## Macaca fascicularis GPD2 – Glycerol-3-phosphate dehydrogenase, mitochondrial

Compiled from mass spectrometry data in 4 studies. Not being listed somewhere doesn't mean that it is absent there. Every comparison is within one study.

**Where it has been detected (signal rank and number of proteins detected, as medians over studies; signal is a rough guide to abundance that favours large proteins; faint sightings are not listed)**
cerebral cortex — no. 700 of 5300 (1 study)
sperm — no. 430 of 1500 (1 study)
spinal cord — no. 1100 of 5200 (1 study)
liver — no. 2900 of 4300 (1 study)

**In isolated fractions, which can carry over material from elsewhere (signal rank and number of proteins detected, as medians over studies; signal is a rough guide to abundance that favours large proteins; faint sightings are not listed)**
cerebral cortex, synaptosomes — no. 490 of 7900 (1 study)